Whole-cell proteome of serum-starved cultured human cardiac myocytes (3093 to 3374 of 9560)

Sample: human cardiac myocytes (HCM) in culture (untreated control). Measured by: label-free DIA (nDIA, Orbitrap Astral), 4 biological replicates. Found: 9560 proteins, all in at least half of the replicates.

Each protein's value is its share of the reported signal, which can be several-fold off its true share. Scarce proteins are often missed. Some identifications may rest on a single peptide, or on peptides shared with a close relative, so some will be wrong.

rank,gene,accession,protein,share (ppm)
3093,FAM241A,Q8N8J7,Uncharacterized protein FAM241A,35
3094,HOMER2,Q9NSB8,Homer protein homolog 2,35
3095,PPP2R2D,Q66LE6,Serine/threonine-protein phosphatase 2A 55 kDa regulatory subunit B delta isoform,35
3096,MAP1A,P78559,Microtubule-associated protein 1A,35
3097,MPI,P34949,Mannose-6-phosphate isomerase,35
3098,PAAF1,Q9BRP4,Proteasomal ATPase-associated factor 1,35
3099,NEXN,Q0ZGT2,Nexilin,35
3100,CSTF2,P33240,Cleavage stimulation factor subunit 2,35
3101,MPRIP,Q6WCQ1,Myosin phosphatase Rho-interacting protein,35
3102,STAMBP,O95630,STAM-binding protein,35
3103,ACADS,P16219,"Short-chain specific acyl-CoA dehydrogenase, mitochondrial",35
3104,AGPAT3,Q9NRZ7,1-acyl-sn-glycerol-3-phosphate acyltransferase gamma,35
3105,YLPM1,P49750,YLP motif-containing protein 1,35
3106,BGN,P21810,Biglycan,35
3107,PREB,Q9HCU5,Guanine nucleotide-exchange factor SEC12,35
3108,PUS7,Q96PZ0,Pseudouridylate synthase 7 homolog,35
3109,MT-ND3,P03897,NADH-ubiquinone oxidoreductase chain 3,35
3110,RIPK1,Q13546,Receptor-interacting serine/threonine-protein kinase 1,35
3111,ZNF638,Q14966,Zinc finger protein 638,35
3112,ADA,P00813,Adenosine deaminase,35
3113,TUBGCP3,Q96CW5,Gamma-tubulin complex component 3,35
3114,PLA2G15,Q8NCC3,Lysosomal phospholipase A and acyltransferase,35
3115,MRPL23,Q16540,Large ribosomal subunit protein uL23m,35
3116,PHLDB1,Q86UU1,Pleckstrin homology-like domain family B member 1,35
3117,EDC3,Q96F86,Enhancer of mRNA-decapping protein 3,35
3118,FARP1,Q9Y4F1,"FERM, ARHGEF and pleckstrin domain-containing protein 1",35
3119,ARL6IP1,Q15041,ADP-ribosylation factor-like protein 6-interacting protein 1,35
3120,RPS6KB1,P23443,Ribosomal protein S6 kinase beta-1,35
3121,HTRA2,O43464,"Serine protease HTRA2, mitochondrial",35
3122,ACAP2,Q15057,"Arf-GAP with coiled-coil, ANK repeat and PH domain-containing protein 2",35
3123,FOXRED1,Q96CU9,FAD-dependent oxidoreductase domain-containing protein 1,35
3124,SLC25A19,Q9HC21,Mitochondrial thiamine pyrophosphate carrier,35
3125,SOAT1,P35610,Sterol O-acyltransferase 1,34
3126,OCRL,Q01968,Inositol polyphosphate 5-phosphatase OCRL,34
3127,MFSD10,Q14728,Major facilitator superfamily domain-containing protein 10,34
3128,FADD,Q13158,FAS-associated death domain protein,34
3129,COG7,P83436,Conserved oligomeric Golgi complex subunit 7,34
3130,AKT1,P31749,RAC-alpha serine/threonine-protein kinase,34
3131,TAP2,Q03519,Antigen peptide transporter 2,34
3132,MRPL16,Q9NX20,Large ribosomal subunit protein uL16m,34
3133,MECP2,P51608,Methyl-CpG-binding protein 2,34
3134,CTTNBP2NL,Q9P2B4,CTTNBP2 N-terminal-like protein,34
3135,SRPK2,P78362,SRSF protein kinase 2,34
3136,MTX1,Q13505,Metaxin-1,34
3137,NDUFA6,P56556,NADH dehydrogenase [ubiquinone] 1 alpha subcomplex subunit 6,34
3138,PGGT1B,P53609,Geranylgeranyl transferase type-1 subunit beta,34
3139,GSK3B,P49841,Glycogen synthase kinase-3 beta,34
3140,RBM28,Q9NW13,RNA-binding protein 28,34
3141,NOP53,Q9NZM5,Ribosome biogenesis protein NOP53,34
3142,RABGAP1,Q9Y3P9,Rab GTPase-activating protein 1,34
3143,RRM2B,Q7LG56,Ribonucleoside-diphosphate reductase subunit M2 B,34
3144,CEMIP,Q8WUJ3,Cell migration-inducing and hyaluronan-binding protein,34
3145,HEATR3,Q7Z4Q2,HEAT repeat-containing protein 3,34
3146,AKT1S1,Q96B36,Proline-rich AKT1 substrate 1,34
3147,TRNT1,Q96Q11,"CCA tRNA nucleotidyltransferase 1, mitochondrial",34
3148,POGLUT1,Q8NBL1,Protein O-glucosyltransferase 1,34
3149,HSBP1,O75506,Heat shock factor-binding protein 1,34
3150,ARHGAP29,Q52LW3,Rho GTPase-activating protein 29,34
3151,AFAP1,Q8N556,Actin filament-associated protein 1,34
3152,USP11,P51784,Ubiquitin carboxyl-terminal hydrolase 11,34
3153,NOSTRIN,Q8IVI9,Nostrin,34
3154,FHIP2A,Q5W0V3,FHF complex subunit HOOK interacting protein 2A,34
3155,RBMS1,P29558,"RNA-binding motif, single-stranded-interacting protein 1",34
3156,MRPS6,P82932,Small ribosomal subunit protein bS6m,34
3157,RPL22L1,Q6P5R6,Ribosomal protein eL22-like,34
3158,MOCS2,O96007,Molybdopterin synthase catalytic subunit,34
3159,ALPL,P05186,"Alkaline phosphatase, tissue-nonspecific isozyme",34
3160,AGO1,Q9UL18,Protein argonaute-1,34
3161,DOCK6,Q96HP0,Dedicator of cytokinesis protein 6,34
3162,GIT1,Q9Y2X7,ARF GTPase-activating protein GIT1,34
3163,UBE3A,Q05086,Ubiquitin-protein ligase E3A,34
3164,UBL5,Q9BZL1,Ubiquitin-like protein 5,34
3165,PLA2G4A,P47712,Cytosolic phospholipase A2,34
3166,COX6B1,P14854,Cytochrome c oxidase subunit 6B1,34
3167,COMMD3,Q9UBI1,COMM domain-containing protein 3,34
3168,ANAPC7,Q9UJX3,Anaphase-promoting complex subunit 7,34
3169,FAM177A1,Q8N128,Protein FAM177A1,34
3170,CREB1,P16220,Cyclic AMP-responsive element-binding protein 1,34
3171,CHMP7,Q8WUX9,Charged multivesicular body protein 7,34
3172,TTC4,O95801,Tetratricopeptide repeat protein 4,34
3173,NDST3,O95803,Bifunctional heparan sulfate N-deacetylase/N-sulfotransferase 3,34
3174,PCCB,P05166,"Propionyl-CoA carboxylase beta chain, mitochondrial",34
3175,SLC44A1,Q8WWI5,Choline transporter-like protein 1,34
3176,MTA3,Q9BTC8,Metastasis-associated protein MTA3,34
3177,UBE2Z,Q9H832,Ubiquitin-conjugating enzyme E2 Z,34
3178,COG5,Q9UP83,Conserved oligomeric Golgi complex subunit 5,34
3179,GCC1,Q96CN9,GRIP and coiled-coil domain-containing protein 1,34
3180,WASHC4,Q2M389,WASH complex subunit 4,34
3181,RWDD4,Q6NW29,RWD domain-containing protein 4,34
3182,QNG1,Q5T6V5,Queuosine 5'-phosphate N-glycosylase/hydrolase,34
3183,MRPL28,Q13084,Large ribosomal subunit protein bL28m,34
3184,NUFIP2,Q7Z417,FMR1-interacting protein NUFIP2,34
3185,ARHGEF6,Q15052,Rho guanine nucleotide exchange factor 6,34
3186,MRPS11,P82912,Small ribosomal subunit protein uS11m,34
3187,MTMR2,Q13614,"Phosphatidylinositol-3,5-bisphosphate 3-phosphatase MTMR2",34
3188,RFX1,P22670,MHC class II regulatory factor RFX1,33
3189,TMEM167B,Q9NRX6,Protein kish-B,33
3190,HSF1,Q00613,Heat shock factor protein 1,33
3191,PTER,Q96BW5,N-acetyltaurine hydrolase,33
3192,ATAD3B,Q5T9A4,ATPase family AAA domain-containing protein 3B,33
3193,INTS11,Q5TA45,Integrator complex subunit 11,33
3194,MVK,Q03426,Mevalonate kinase,33
3195,POLE3,Q9NRF9,DNA polymerase epsilon subunit 3,33
3196,POLR2G,P62487,DNA-directed RNA polymerase II subunit RPB7,33
3197,NADK2,Q4G0N4,"NAD kinase 2, mitochondrial",33
3198,FBN2,P35556,Fibrillin-2,33
3199,PEX14,O75381,Peroxisomal membrane protein PEX14,33
3200,GALNT7,Q86SF2,N-acetylgalactosaminyltransferase 7,33
3201,NACC1,Q96RE7,Nucleus accumbens-associated protein 1,33
3202,BACC1,Q8IXM2,BPTF-associated chromatin complex component 1,33
3203,FNTB,P49356,Protein farnesyltransferase subunit beta,33
3204,FILIP1L,Q4L180,Filamin A-interacting protein 1-like,33
3205,OS9,Q13438,Protein OS-9,33
3206,TFB2M,Q9H5Q4,"Dimethyladenosine transferase 2, mitochondrial",33
3207,LGMN,Q99538,Legumain,33
3208,MRPL39,Q9NYK5,Large ribosomal subunit protein mL39,33
3209,COL14A1,Q05707,Collagen alpha-1(XIV) chain,33
3210,GTF2A1,P52655,Transcription initiation factor IIA subunit 1,33
3211,QPCTL,Q9NXS2,Glutaminyl-peptide cyclotransferase-like protein,33
3212,DHX30,Q7L2E3,ATP-dependent RNA helicase DHX30,33
3213,DDI2,Q5TDH0,Protein DDI1 homolog 2,33
3214,B4GALT1,P15291,"Beta-1,4-galactosyltransferase 1",33
3215,BCL2L1,Q07817,Bcl-2-like protein 1,33
3216,INAFM2,P0DMQ5,Putative transmembrane protein INAFM2,33
3217,SHMT1,P34896,"Serine hydroxymethyltransferase, cytosolic",33
3218,CRYBG1,Q9Y4K1,Beta/gamma crystallin domain-containing protein 1,33
3219,SSR3,Q9UNL2,Translocon-associated protein subunit gamma,33
3220,TRUB1,Q8WWH5,Pseudouridylate synthase TRUB1,33
3221,RBBP9,O75884,Serine hydrolase RBBP9,33
3222,GBP2,P32456,Guanylate-binding protein 2,33
3223,NUDT4B,A0A024RBG1,Diphosphoinositol polyphosphate phosphohydrolase NUDT4B,33
3224,RABL3,Q5HYI8,Rab-like protein 3,33
3225,UBE2L6,O14933,Ubiquitin/ISG15-conjugating enzyme E2 L6,33
3226,ITPR1,Q14643,"Inositol 1,4,5-trisphosphate-gated calcium channel ITPR1",33
3227,NOP16,Q9Y3C1,Nucleolar protein 16,33
3228,HACD2,Q6Y1H2,Very-long-chain (3R)-3-hydroxyacyl-CoA dehydratase 2,33
3229,SNCG,O76070,Gamma-synuclein,33
3230,RABEP2,Q9H5N1,Rab GTPase-binding effector protein 2,33
3231,MT-ATP6,P00846,ATP synthase F(0) complex subunit a,33
3232,VCPIP1,Q96JH7,Deubiquitinating protein VCPIP1,33
3233,CHD7,Q9P2D1,Chromodomain-helicase-DNA-binding protein 7,33
3234,PPP6R3,Q5H9R7,Serine/threonine-protein phosphatase 6 regulatory subunit 3,33
3235,RBM38,Q9H0Z9,RNA-binding protein 38,33
3236,EARS2,Q5JPH6,"Nondiscriminating glutamyl-tRNA synthetase EARS2, mitochondrial",33
3237,RCL1,Q9Y2P8,RNA 3'-terminal phosphate cyclase-like protein,33
3238,RBM34,P42696,RNA-binding protein 34,33
3239,NKX3-1,Q99801,Homeobox protein Nkx-3.1,33
3240,GSTT1,P30711,Glutathione S-transferase theta-1,33
3241,BRD4,O60885,Bromodomain-containing protein 4,33
3242,FLYWCH1,Q4VC44,FLYWCH-type zinc finger-containing protein 1,33
3243,OSBPL8,Q9BZF1,Oxysterol-binding protein-related protein 8,33
3244,NSUN3,Q9H649,"tRNA (cytosine(34)-C(5))-methyltransferase, mitochondrial",33
3245,PLEKHO2,Q8TD55,Pleckstrin homology domain-containing family O member 2,33
3246,GOLGA5,Q8TBA6,Golgin subfamily A member 5,33
3247,ELMO2,Q96JJ3,Engulfment and cell motility protein 2,33
3248,PIK3R4,Q99570,Phosphoinositide 3-kinase regulatory subunit 4,33
3249,PGM5,Q15124,Phosphoglucomutase-like protein 5,33
3250,EIF2B2,P49770,Translation initiation factor eIF2B subunit beta,33
3251,RILPL1,Q5EBL4,RILP-like protein 1,33
3252,CUL7,Q14999,Cullin-7,33
3253,COX7A2L,O14548,"Cytochrome c oxidase subunit 7A2-like, mitochondrial",33
3254,COL2A1,P02458,Collagen alpha-1(II) chain,33
3255,CDKN2AIP,Q9NXV6,CDKN2A-interacting protein,33
3256,BCL10,O95999,B-cell lymphoma/leukemia 10,33
3257,FEZ2,Q9UHY8,Fasciculation and elongation protein zeta-2,33
3258,CDC23,Q9UJX2,Cell division cycle protein 23 homolog,33
3259,SMAD2,Q15796,Mothers against decapentaplegic homolog 2,33
3260,BCAT2,O15382,"Branched-chain-amino-acid aminotransferase, mitochondrial",33
3261,SART1,O43290,U4/U6.U5 tri-snRNP-associated protein 1,33
3262,ZC3H7B,Q9UGR2,Zinc finger CCCH domain-containing protein 7B,33
3263,RNF114,Q9Y508,E3 ubiquitin-protein ligase RNF114,32
3264,CARMIL1,Q5VZK9,F-actin-uncapping protein LRRC16A,32
3265,CHMP2B,Q9UQN3,Charged multivesicular body protein 2b,32
3266,UTP20,O75691,Small subunit processome component 20 homolog,32
3267,AATF,Q9NY61,Protein AATF,32
3268,CDK12,Q9NYV4,Cyclin-dependent kinase 12,32
3269,RNF2,Q99496,E3 ubiquitin-protein ligase RING2,32
3270,PCYT1A,P49585,Choline-phosphate cytidylyltransferase A,32
3271,SYNJ1,O43426,Synaptojanin-1,32
3272,TRAPPC12,Q8WVT3,Trafficking protein particle complex subunit 12,32
3273,NDUFS6,O75380,"NADH dehydrogenase [ubiquinone] iron-sulfur protein 6, mitochondrial",32
3274,ITGB3,P05106,Integrin beta-3,32
3275,STXBP2,Q15833,Syntaxin-binding protein 2,32
3276,USP24,Q9UPU5,Ubiquitin carboxyl-terminal hydrolase 24,32
3277,ARMCX2,Q7L311,Armadillo repeat-containing X-linked protein 2,32
3278,PODXL,O00592,Podocalyxin,32
3279,NAGA,P17050,Alpha-N-acetylgalactosaminidase,32
3280,TBC1D13,Q9NVG8,TBC1 domain family member 13,32
3281,CCDC43,Q96MW1,Coiled-coil domain-containing protein 43,32
3282,SEPTIN6,Q14141,Septin-6,32
3283,TRMT5,Q32P41,tRNA (guanine(37)-N(1))-methyltransferase,32
3284,CHD1L,Q86WJ1,Chromodomain-helicase-DNA-binding protein 1-like,32
3285,AARS2,Q5JTZ9,"Alanine--tRNA ligase, mitochondrial",32
3286,LCOR,Q96JN0,Ligand-dependent corepressor,32
3287,AVL9,Q8NBF6,Late secretory pathway protein AVL9 homolog,32
3288,CDH2,P19022,Cadherin-2,32
3289,NELFE,P18615,Negative elongation factor E,32
3290,FBXL18,Q96ME1,F-box/LRR-repeat protein 18,32
3291,KIF1C,O43896,Kinesin-like protein KIF1C,32
3292,MYO9A,B2RTY4,Unconventional myosin-IXa,32
3293,KDM1A,O60341,Lysine-specific histone demethylase 1A,32
3294,BIN1,O00499,Myc box-dependent-interacting protein 1,32
3295,RPAP3,Q9H6T3,RNA polymerase II-associated protein 3,32
3296,PHLDB2,Q86SQ0,Pleckstrin homology-like domain family B member 2,32
3297,ATAD2B,Q9ULI0,ATPase family AAA domain-containing protein 2B,32
3298,TRPV2,Q9Y5S1,Transient receptor potential cation channel subfamily V member 2,32
3299,DNMBP,Q6XZF7,Dynamin-binding protein,32
3300,SAMHD1,Q9Y3Z3,Deoxynucleoside triphosphate triphosphohydrolase SAMHD1,32
3301,MYO1F,O00160,Unconventional myosin-If,32
3302,COMMD9,Q9P000,COMM domain-containing protein 9,32
3303,WNK1,Q9H4A3,Serine/threonine-protein kinase WNK1,32
3304,GOLPH3L,Q9H4A5,Golgi phosphoprotein 3-like,32
3305,SLC15A4,Q8N697,Solute carrier family 15 member 4,32
3306,RNASET2,O00584,Ribonuclease T2,32
3307,HESX1,Q9UBX0,Homeobox expressed in ES cells 1,32
3308,AACS,Q86V21,Acetoacetyl-CoA synthetase,32
3309,UTP4,Q969X6,U3 small nucleolar RNA-associated protein 4 homolog,32
3310,PRP4K,Q13523,Serine/threonine-protein kinase PRP4 homolog,32
3311,ARAF,P10398,Serine/threonine-protein kinase A-Raf,32
3312,PRKAB1,Q9Y478,5'-AMP-activated protein kinase subunit beta-1,32
3313,PATL1,Q86TB9,Protein PAT1 homolog 1,32
3314,HAAO,P46952,"3-hydroxyanthranilate 3,4-dioxygenase",32
3315,ACOT8,O14734,Acyl-coenzyme A thioesterase 8,32
3316,CD99,P14209,CD99 antigen,32
3317,UBE2E1,P51965,Ubiquitin-conjugating enzyme E2 E1,32
3318,ELP2,Q6IA86,Elongator complex protein 2,32
3319,TOMM20,Q15388,Mitochondrial import receptor subunit TOM20 homolog,32
3320,CARD19,Q96LW7,Caspase recruitment domain-containing protein 19,32
3321,FNDC3B,Q53EP0,Fibronectin type III domain-containing protein 3B,32
3322,WDR82,Q6UXN9,WD repeat-containing protein 82,31
3323,STK38,Q15208,Serine/threonine-protein kinase 38,31
3324,CNOT10,Q9H9A5,CCR4-NOT transcription complex subunit 10,31
3325,UBE2A,P49459,Ubiquitin-conjugating enzyme E2 A,31
3326,AQR,O60306,RNA helicase aquarius,31
3327,ABI1,Q8IZP0,Abl interactor 1,31
3328,HYPK,Q9NX55,Huntingtin-interacting protein K,31
3329,UBL4A,P11441,Ubiquitin-like protein 4A,31
3330,NIBAN1,Q9BZQ8,Protein Niban 1,31
3331,UBE2E2,Q96LR5,Ubiquitin-conjugating enzyme E2 E2,31
3332,ICAM1,P05362,Intercellular adhesion molecule 1,31
3333,PSMG2,Q969U7,Proteasome assembly chaperone 2,31
3334,STK3,Q13188,Serine/threonine-protein kinase 3,31
3335,SCRN2,Q96FV2,Secernin-2,31
3336,PIGK,Q92643,GPI-anchor transamidase,31
3337,FBLN2,P98095,Fibulin-2,31
3338,KNTC1,P50748,Kinetochore-associated protein 1,31
3339,CLCC1,Q96S66,Chloride channel CLIC-like protein 1,31
3340,PARN,O95453,Poly(A)-specific ribonuclease PARN,31
3341,RBM12,Q9NTZ6,RNA-binding protein 12,31
3342,ATG5,Q9H1Y0,Autophagy protein 5,31
3343,CYBRD1,Q53TN4,Plasma membrane ascorbate-dependent reductase CYBRD1,31
3344,TOM1L2,Q6ZVM7,TOM1-like protein 2,31
3345,DDX56,Q9NY93,Probable ATP-dependent RNA helicase DDX56,31
3346,CEP44,Q9C0F1,Centrosomal protein of 44 kDa,31
3347,GATM,P50440,"Glycine amidinotransferase, mitochondrial",31
3348,MRPL40,Q9NQ50,Large ribosomal subunit protein mL40,31
3349,GSTM1,P09488,Glutathione S-transferase Mu 1,31
3350,SAAL1,Q96ER3,Protein SAAL1,31
3351,BCL7B,Q9BQE9,B-cell CLL/lymphoma 7 protein family member B,31
3352,MT-ND1,P03886,NADH-ubiquinone oxidoreductase chain 1,31
3353,TUSC3,Q13454,Dolichyl-diphosphooligosaccharide--protein glycosyltransferase subunit TUSC3,31
3354,WDR75,Q8IWA0,WD repeat-containing protein 75,31
3355,CD99L2,Q8TCZ2,CD99 antigen-like protein 2,31
3356,SCARB1,Q8WTV0,Scavenger receptor class B member 1,31
3357,CNOT7,Q9UIV1,CCR4-NOT transcription complex subunit 7,31
3358,EHBP1,Q8NDI1,EH domain-binding protein 1,31
3359,MYO9B,Q13459,Unconventional myosin-IXb,31
3360,KIF13A,Q9H1H9,Kinesin-like protein KIF13A,31
3361,UBXN7,O94888,UBX domain-containing protein 7,31
3362,EXOSC8,Q96B26,Exosome complex component RRP43,31
3363,EI24,O14681,Etoposide-induced protein 2.4 homolog,31
3364,MPP1,Q00013,55 kDa erythrocyte membrane protein,31
3365,TRADD,Q15628,Tumor necrosis factor receptor type 1-associated DEATH domain protein,31
3366,MEPCE,Q7L2J0,7SK snRNA methylphosphate capping enzyme,31
3367,SH3GLB2,Q9NR46,Endophilin-B2,31
3368,DUSP23,Q9BVJ7,Dual specificity protein phosphatase 23,31
3369,NFKB1,P19838,Nuclear factor NF-kappa-B p105 subunit,31
3370,HECTD3,Q5T447,E3 ubiquitin-protein ligase HECTD3,31
3371,ALG8,Q9BVK2,"Dolichyl pyrophosphate Glc1Man9GlcNAc2 alpha-1,3-glucosyltransferase",31
3372,CAMK2G,Q13555,Calcium/calmodulin-dependent protein kinase type II subunit gamma,31
3373,ISOC2,Q96AB3,Isochorismatase domain-containing protein 2,31
3374,BICD2,Q8TD16,Protein bicaudal D homolog 2,31